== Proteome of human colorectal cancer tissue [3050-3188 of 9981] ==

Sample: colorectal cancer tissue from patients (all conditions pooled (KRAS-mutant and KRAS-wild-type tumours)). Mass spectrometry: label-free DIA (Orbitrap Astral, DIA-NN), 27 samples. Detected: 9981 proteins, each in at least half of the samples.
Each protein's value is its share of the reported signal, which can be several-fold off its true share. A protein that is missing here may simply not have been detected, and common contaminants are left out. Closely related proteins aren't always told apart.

{"Rank": 3050, "Gene": "IGKV2-24", "Protein name": "Immunoglobulin kappa variable 2-24", "Amount (ppm)": 35}
{"Rank": 3051, "Gene": "DNMT1", "Protein name": "DNA (cytosine-5)-methyltransferase 1", "Amount (ppm)": 35}
{"Rank": 3052, "Gene": "GSKIP", "Protein name": "GSK3B-interacting protein", "Amount (ppm)": 35}
{"Rank": 3053, "Gene": "MAN1A1", "Protein name": "Mannosyl-oligosaccharide 1,2-alpha-mannosidase IA", "Amount (ppm)": 35}
{"Rank": 3054, "Gene": "PIP4K2C", "Protein name": "Phosphatidylinositol 5-phosphate 4-kinase type-2 gamma", "Amount (ppm)": 35}
{"Rank": 3055, "Gene": "ANK2", "Protein name": "Ankyrin-2", "Amount (ppm)": 35}
{"Rank": 3056, "Gene": "CLPTM1", "Protein name": "Putative lipid scramblase CLPTM1", "Amount (ppm)": 35}
{"Rank": 3057, "Gene": "NOL7", "Protein name": "U3 small nucleolar RNA-associated protein NOL7", "Amount (ppm)": 35}
{"Rank": 3058, "Gene": "CUL1", "Protein name": "Cullin-1", "Amount (ppm)": 35}
{"Rank": 3059, "Gene": "SMARCD2", "Protein name": "SWI/SNF-related matrix-associated actin-dependent regulator of chromatin subfamily D member 2", "Amount (ppm)": 35}
{"Rank": 3060, "Gene": "ADI1", "Protein name": "Acireductone dioxygenase", "Amount (ppm)": 35}
{"Rank": 3061, "Gene": "NCBP1", "Protein name": "Nuclear cap-binding protein subunit 1", "Amount (ppm)": 35}
{"Rank": 3062, "Gene": "MYO18A", "Protein name": "Unconventional myosin-XVIIIa", "Amount (ppm)": 35}
{"Rank": 3063, "Gene": "INA", "Protein name": "Alpha-internexin", "Amount (ppm)": 35}
{"Rank": 3064, "Gene": "ARIH1", "Protein name": "E3 ubiquitin-protein ligase ARIH1", "Amount (ppm)": 35}
{"Rank": 3065, "Gene": "TIMM8B", "Protein name": "Mitochondrial import inner membrane translocase subunit Tim8 B", "Amount (ppm)": 35}
{"Rank": 3066, "Gene": "PLSCR1", "Protein name": "Phospholipid scramblase 1", "Amount (ppm)": 35}
{"Rank": 3067, "Gene": "ITPR3", "Protein name": "Inositol 1,4,5-trisphosphate-gated calcium channel ITPR3", "Amount (ppm)": 35}
{"Rank": 3068, "Gene": "OSGEP", "Protein name": "tRNA N6-adenosine threonylcarbamoyltransferase", "Amount (ppm)": 35}
{"Rank": 3069, "Gene": "MT-ND1", "Protein name": "NADH-ubiquinone oxidoreductase chain 1", "Amount (ppm)": 35}
{"Rank": 3070, "Gene": "XRCC1", "Protein name": "DNA repair protein XRCC1", "Amount (ppm)": 35}
{"Rank": 3071, "Gene": "CDC42BPB", "Protein name": "Serine/threonine-protein kinase MRCK beta", "Amount (ppm)": 35}
{"Rank": 3072, "Gene": "DCTN4", "Protein name": "Dynactin subunit 4", "Amount (ppm)": 35}
{"Rank": 3073, "Gene": "MIA2", "Protein name": "Melanoma inhibitory activity protein 2", "Amount (ppm)": 35}
{"Rank": 3074, "Gene": "POLR2E", "Protein name": "DNA-directed RNA polymerases I, II, and III subunit RPABC1", "Amount (ppm)": 35}
{"Rank": 3075, "Gene": "MRPL23", "Protein name": "Large ribosomal subunit protein uL23m", "Amount (ppm)": 35}
{"Rank": 3076, "Gene": "MGAT1", "Protein name": "Alpha-1,3-mannosyl-glycoprotein 2-beta-N-acetylglucosaminyltransferase", "Amount (ppm)": 35}
{"Rank": 3077, "Gene": "NUDT3", "Protein name": "Diphosphoinositol polyphosphate phosphohydrolase 1", "Amount (ppm)": 35}
{"Rank": 3078, "Gene": "AGPAT5", "Protein name": "1-acyl-sn-glycerol-3-phosphate acyltransferase epsilon", "Amount (ppm)": 35}
{"Rank": 3079, "Gene": "NELFE", "Protein name": "Negative elongation factor E", "Amount (ppm)": 35}
{"Rank": 3080, "Gene": "RABL3", "Protein name": "Rab-like protein 3", "Amount (ppm)": 35}
{"Rank": 3081, "Gene": "DERL1", "Protein name": "Derlin-1", "Amount (ppm)": 35}
{"Rank": 3082, "Gene": "PSPH", "Protein name": "Phosphoserine phosphatase", "Amount (ppm)": 35}
{"Rank": 3083, "Gene": "TUT7", "Protein name": "Terminal uridylyltransferase 7", "Amount (ppm)": 35}
{"Rank": 3084, "Gene": "ROCK1", "Protein name": "Rho-associated protein kinase 1", "Amount (ppm)": 35}
{"Rank": 3085, "Gene": "SARS2", "Protein name": "Serine--tRNA ligase, mitochondrial", "Amount (ppm)": 35}
{"Rank": 3086, "Gene": "TOMM6", "Protein name": "Mitochondrial import receptor subunit TOM6 homolog", "Amount (ppm)": 34}
{"Rank": 3087, "Gene": "NEXN", "Protein name": "Nexilin", "Amount (ppm)": 34}
{"Rank": 3088, "Gene": "PTK2", "Protein name": "Focal adhesion kinase 1", "Amount (ppm)": 34}
{"Rank": 3089, "Gene": "WASHC4", "Protein name": "WASH complex subunit 4", "Amount (ppm)": 34}
{"Rank": 3090, "Gene": "APPL2", "Protein name": "DCC-interacting protein 13-beta", "Amount (ppm)": 34}
{"Rank": 3091, "Gene": "DHRS2", "Protein name": "Dehydrogenase/reductase SDR family member 2, mitochondrial", "Amount (ppm)": 34}
{"Rank": 3092, "Gene": "SMAD2", "Protein name": "Mothers against decapentaplegic homolog 2", "Amount (ppm)": 34}
{"Rank": 3093, "Gene": "SLC2A10", "Protein name": "Solute carrier family 2, facilitated glucose transporter member 10", "Amount (ppm)": 34}
{"Rank": 3094, "Gene": "PON1", "Protein name": "Serum paraoxonase/arylesterase 1", "Amount (ppm)": 34}
{"Rank": 3095, "Gene": "LTBP2", "Protein name": "Latent-transforming growth factor beta-binding protein 2", "Amount (ppm)": 34}
{"Rank": 3096, "Gene": "SEL1L", "Protein name": "Protein sel-1 homolog 1", "Amount (ppm)": 34}
{"Rank": 3097, "Gene": "VPS26B", "Protein name": "Vacuolar protein sorting-associated protein 26B", "Amount (ppm)": 34}
{"Rank": 3098, "Gene": "APOM", "Protein name": "Apolipoprotein M", "Amount (ppm)": 34}
{"Rank": 3099, "Gene": "GALNT11", "Protein name": "Polypeptide N-acetylgalactosaminyltransferase 11", "Amount (ppm)": 34}
{"Rank": 3100, "Gene": "MMP9", "Protein name": "Matrix metalloproteinase-9", "Amount (ppm)": 34}
{"Rank": 3101, "Gene": "AGO2", "Protein name": "Protein argonaute-2", "Amount (ppm)": 34}
{"Rank": 3102, "Gene": "COASY", "Protein name": "Bifunctional coenzyme A synthase", "Amount (ppm)": 34}
{"Rank": 3103, "Gene": "BRI3BP", "Protein name": "BRI3-binding protein", "Amount (ppm)": 34}
{"Rank": 3104, "Gene": "CTHRC1", "Protein name": "Collagen triple helix repeat-containing protein 1", "Amount (ppm)": 34}
{"Rank": 3105, "Gene": "CHCHD7", "Protein name": "Coiled-coil-helix-coiled-coil-helix domain-containing protein 7", "Amount (ppm)": 34}
{"Rank": 3106, "Gene": "MYO5B", "Protein name": "Unconventional myosin-Vb", "Amount (ppm)": 34}
{"Rank": 3107, "Gene": "MTARC2", "Protein name": "Mitochondrial amidoxime reducing component 2", "Amount (ppm)": 34}
{"Rank": 3108, "Gene": "TMEM214", "Protein name": "Transmembrane protein 214", "Amount (ppm)": 34}
{"Rank": 3109, "Gene": "OPTN", "Protein name": "Optineurin", "Amount (ppm)": 34}
{"Rank": 3110, "Gene": "DNAJC13", "Protein name": "DnaJ homolog subfamily C member 13", "Amount (ppm)": 34}
{"Rank": 3111, "Gene": "ZNF622", "Protein name": "Cytoplasmic 60S subunit biogenesis factor ZNF622", "Amount (ppm)": 34}
{"Rank": 3112, "Gene": "SLC35B2", "Protein name": "Adenosine 3'-phospho 5'-phosphosulfate transporter 1", "Amount (ppm)": 34}
{"Rank": 3113, "Gene": "FAM32A", "Protein name": "Protein FAM32A", "Amount (ppm)": 34}
{"Rank": 3114, "Gene": "YES1", "Protein name": "Tyrosine-protein kinase Yes", "Amount (ppm)": 34}
{"Rank": 3115, "Gene": "PPIE", "Protein name": "Peptidyl-prolyl cis-trans isomerase E", "Amount (ppm)": 34}
{"Rank": 3116, "Gene": "KLC1", "Protein name": "Kinesin light chain 1", "Amount (ppm)": 34}
{"Rank": 3117, "Gene": "ACAD8", "Protein name": "Isobutyryl-CoA dehydrogenase, mitochondrial", "Amount (ppm)": 34}
{"Rank": 3118, "Gene": "CARM1", "Protein name": "Histone-arginine methyltransferase CARM1", "Amount (ppm)": 34}
{"Rank": 3119, "Gene": "FUT3", "Protein name": "3-galactosyl-N-acetylglucosaminide 4-alpha-L-fucosyltransferase FUT3", "Amount (ppm)": 34}
{"Rank": 3120, "Gene": "COG7", "Protein name": "Conserved oligomeric Golgi complex subunit 7", "Amount (ppm)": 34}
{"Rank": 3121, "Gene": "POLDIP2", "Protein name": "Polymerase delta-interacting protein 2", "Amount (ppm)": 34}
{"Rank": 3122, "Gene": "LARS2", "Protein name": "Leucine--tRNA ligase, mitochondrial", "Amount (ppm)": 34}
{"Rank": 3123, "Gene": "SMAP1", "Protein name": "Stromal membrane-associated protein 1", "Amount (ppm)": 34}
{"Rank": 3124, "Gene": "RABGGTA", "Protein name": "Geranylgeranyl transferase type-2 subunit alpha", "Amount (ppm)": 34}
{"Rank": 3125, "Gene": "BYSL", "Protein name": "Bystin", "Amount (ppm)": 34}
{"Rank": 3126, "Gene": "GRK2", "Protein name": "Beta-adrenergic receptor kinase 1", "Amount (ppm)": 34}
{"Rank": 3127, "Gene": "MAN2A1", "Protein name": "Alpha-mannosidase 2", "Amount (ppm)": 34}
{"Rank": 3128, "Gene": "MRPS34", "Protein name": "Small ribosomal subunit protein mS34", "Amount (ppm)": 34}
{"Rank": 3129, "Gene": "LAMA2", "Protein name": "Laminin subunit alpha-2", "Amount (ppm)": 34}
{"Rank": 3130, "Gene": "GNB4", "Protein name": "Guanine nucleotide-binding protein subunit beta-4", "Amount (ppm)": 34}
{"Rank": 3131, "Gene": "SCYL1", "Protein name": "N-terminal kinase-like protein", "Amount (ppm)": 34}
{"Rank": 3132, "Gene": "ZFPL1", "Protein name": "Zinc finger protein-like 1", "Amount (ppm)": 34}
{"Rank": 3133, "Gene": "YTHDC2", "Protein name": "3'-5' RNA helicase YTHDC2", "Amount (ppm)": 34}
{"Rank": 3134, "Gene": "HS1BP3", "Protein name": "HCLS1-binding protein 3", "Amount (ppm)": 34}
{"Rank": 3135, "Gene": "OGFR", "Protein name": "Opioid growth factor receptor", "Amount (ppm)": 34}
{"Rank": 3136, "Gene": "EXOC4", "Protein name": "Exocyst complex component 4", "Amount (ppm)": 34}
{"Rank": 3137, "Gene": "GSK3B", "Protein name": "Glycogen synthase kinase-3 beta", "Amount (ppm)": 34}
{"Rank": 3138, "Gene": "FCGRT", "Protein name": "IgG receptor FcRn large subunit p51", "Amount (ppm)": 34}
{"Rank": 3139, "Gene": "ACP2", "Protein name": "Lysosomal acid phosphatase", "Amount (ppm)": 34}
{"Rank": 3140, "Gene": "PROCR", "Protein name": "Endothelial protein C receptor", "Amount (ppm)": 34}
{"Rank": 3141, "Gene": "IGLV2-11", "Protein name": "Immunoglobulin lambda variable 2-11", "Amount (ppm)": 34}
{"Rank": 3142, "Gene": "LSM14A", "Protein name": "Protein LSM14 homolog A", "Amount (ppm)": 34}
{"Rank": 3143, "Gene": "ARFGAP3", "Protein name": "ADP-ribosylation factor GTPase-activating protein 3", "Amount (ppm)": 33}
{"Rank": 3144, "Gene": "ACSF3", "Protein name": "Malonate--CoA ligase ACSF3, mitochondrial", "Amount (ppm)": 33}
{"Rank": 3145, "Gene": "HDHD2", "Protein name": "Haloacid dehalogenase-like hydrolase domain-containing protein 2", "Amount (ppm)": 33}
{"Rank": 3146, "Gene": "COPS7A", "Protein name": "COP9 signalosome complex subunit 7a", "Amount (ppm)": 33}
{"Rank": 3147, "Gene": "CDK1", "Protein name": "Cyclin-dependent kinase 1", "Amount (ppm)": 33}
{"Rank": 3148, "Gene": "GAPVD1", "Protein name": "GTPase-activating protein and VPS9 domain-containing protein 1", "Amount (ppm)": 33}
{"Rank": 3149, "Gene": "PUS1", "Protein name": "Pseudouridylate synthase 1 homolog", "Amount (ppm)": 33}
{"Rank": 3150, "Gene": "MAPK14", "Protein name": "Mitogen-activated protein kinase 14", "Amount (ppm)": 33}
{"Rank": 3151, "Gene": "CDHR3", "Protein name": "Cadherin-related family member 3", "Amount (ppm)": 33}
{"Rank": 3152, "Gene": "NPM3", "Protein name": "Nucleoplasmin-3", "Amount (ppm)": 33}
{"Rank": 3153, "Gene": "DYNLT3", "Protein name": "Dynein light chain Tctex-type 3", "Amount (ppm)": 33}
{"Rank": 3154, "Gene": "GAK", "Protein name": "Cyclin-G-associated kinase", "Amount (ppm)": 33}
{"Rank": 3155, "Gene": "UBR4", "Protein name": "E3 ubiquitin-protein ligase UBR4", "Amount (ppm)": 33}
{"Rank": 3156, "Gene": "PROS1", "Protein name": "Vitamin K-dependent protein S", "Amount (ppm)": 33}
{"Rank": 3157, "Gene": "SMCHD1", "Protein name": "Structural maintenance of chromosomes flexible hinge domain-containing protein 1", "Amount (ppm)": 33}
{"Rank": 3158, "Gene": "MCM10", "Protein name": "Protein MCM10 homolog", "Amount (ppm)": 33}
{"Rank": 3159, "Gene": "KIF3A", "Protein name": "Kinesin-like protein KIF3A", "Amount (ppm)": 33}
{"Rank": 3160, "Gene": "BAG5", "Protein name": "BAG family molecular chaperone regulator 5", "Amount (ppm)": 33}
{"Rank": 3161, "Gene": "CARS2", "Protein name": "Probable cysteine--tRNA ligase, mitochondrial", "Amount (ppm)": 33}
{"Rank": 3162, "Gene": "RAB5A", "Protein name": "Ras-related protein Rab-5A", "Amount (ppm)": 33}
{"Rank": 3163, "Gene": "TCEA3", "Protein name": "Transcription elongation factor A protein 3", "Amount (ppm)": 33}
{"Rank": 3164, "Gene": "YTHDF2", "Protein name": "YTH domain-containing family protein 2", "Amount (ppm)": 33}
{"Rank": 3165, "Gene": "SPATS2L", "Protein name": "SPATS2-like protein", "Amount (ppm)": 33}
{"Rank": 3166, "Gene": "COX6A1", "Protein name": "Cytochrome c oxidase subunit 6A1, mitochondrial", "Amount (ppm)": 33}
{"Rank": 3167, "Gene": "S100B", "Protein name": "Protein S100-B", "Amount (ppm)": 33}
{"Rank": 3168, "Gene": "FSAF1", "Protein name": "40S small subunit processome assembly factor 1", "Amount (ppm)": 33}
{"Rank": 3169, "Gene": "VRK1", "Protein name": "Serine/threonine-protein kinase VRK1", "Amount (ppm)": 33}
{"Rank": 3170, "Gene": "CAMK1", "Protein name": "Calcium/calmodulin-dependent protein kinase type 1", "Amount (ppm)": 33}
{"Rank": 3171, "Gene": "STRN3", "Protein name": "Striatin-3", "Amount (ppm)": 33}
{"Rank": 3172, "Gene": "NDUFV3", "Protein name": "NADH dehydrogenase [ubiquinone] flavoprotein 3, mitochondrial", "Amount (ppm)": 33}
{"Rank": 3173, "Gene": "PRKCA", "Protein name": "Protein kinase C alpha type", "Amount (ppm)": 33}
{"Rank": 3174, "Gene": "UAP1L1", "Protein name": "UDP-N-acetylhexosamine pyrophosphorylase-like protein 1", "Amount (ppm)": 33}
{"Rank": 3175, "Gene": "USH1C", "Protein name": "Harmonin", "Amount (ppm)": 33}
{"Rank": 3176, "Gene": "GATD1", "Protein name": "Glutamine amidotransferase-like class 1 domain-containing protein 1", "Amount (ppm)": 33}
{"Rank": 3177, "Gene": "TRIM21", "Protein name": "E3 ubiquitin-protein ligase TRIM21", "Amount (ppm)": 33}
{"Rank": 3178, "Gene": "MED13L", "Protein name": "Mediator of RNA polymerase II transcription subunit 13-like", "Amount (ppm)": 33}
{"Rank": 3179, "Gene": "ZBTB48", "Protein name": "Zinc finger and BTB domain-containing protein 48", "Amount (ppm)": 33}
{"Rank": 3180, "Gene": "ELN", "Protein name": "Elastin", "Amount (ppm)": 33}
{"Rank": 3181, "Gene": "TRAC/TRA", "Protein name": "T cell receptor alpha chain constant", "Amount (ppm)": 33}
{"Rank": 3182, "Gene": "PXN", "Protein name": "Paxillin", "Amount (ppm)": 33}
{"Rank": 3183, "Gene": "MAP3K20", "Protein name": "Mitogen-activated protein kinase kinase kinase 20", "Amount (ppm)": 33}
{"Rank": 3184, "Gene": "HSPA13", "Protein name": "Heat shock 70 kDa protein 13", "Amount (ppm)": 33}
{"Rank": 3185, "Gene": "FUCA2", "Protein name": "Plasma alpha-L-fucosidase", "Amount (ppm)": 33}
{"Rank": 3186, "Gene": "AVL9", "Protein name": "Late secretory pathway protein AVL9 homolog", "Amount (ppm)": 33}
{"Rank": 3187, "Gene": "APOL2", "Protein name": "Apolipoprotein L2", "Amount (ppm)": 33}
{"Rank": 3188, "Gene": "TNFAIP8L3", "Protein name": "Tumor necrosis factor alpha-induced protein 8-like protein 3", "Amount (ppm)": 33}